**Kryptolebias marmoratus XP_017284696.1 (pyruvate dehydrogenase E1 component subunit beta, mitochondrial)**

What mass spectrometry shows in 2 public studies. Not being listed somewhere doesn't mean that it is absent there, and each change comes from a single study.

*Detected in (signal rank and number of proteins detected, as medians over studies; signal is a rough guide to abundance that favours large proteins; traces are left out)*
• brain  #120 of 810 (1 study)
• forebrain  #250 of 1200 (1 study)
• liver  #300 of 800 (1 study)